## PF3D7_1316600 – choline-phosphate cytidylyltransferase, Plasmodium falciparum [Q8IEE9]

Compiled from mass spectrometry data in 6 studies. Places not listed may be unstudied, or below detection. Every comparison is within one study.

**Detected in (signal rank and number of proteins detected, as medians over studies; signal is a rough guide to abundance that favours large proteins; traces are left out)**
asexual blood stage (Plasmodium falciparum with Homo sapiens) — #1200 of 5900 (1 study)
cultured cells (Plasmodium falciparum with Homo sapiens) — #860 of 2500 (1 study)
gametocytes — #1200 of 4300 (1 study)
cultured cells — #1500 of 3800 (2 studies, 1400 to 1500)

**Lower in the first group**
Plasmodium falciparum parasites in cultured human red blood cells, whole cell lysate | GID1 knockout vs wild type | 1.6-fold (n=5)
Plasmodium falciparum parasites in cultured human red blood cells, whole cell lysate | GID2 knockout vs wild type | 1.8-fold (n=5)

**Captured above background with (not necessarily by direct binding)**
streptavidin pull-downs from Plasmodium falciparum 3D7 blood-stage parasites expressing 2xFKBP-PfVAP and FRB-miniTurbo | rapalog-induced miniTurbo recruitment to PfVAP vs no rapalog | 6.4-fold (n=3)
streptavidin pull-downs from schizont-stage Plasmodium falciparum NF54 parasites cultured in human erythrocytes | PfSAMS-GFP-BirA pull-down vs wild-type NF54 control pull-down | 4.6-fold (n=3)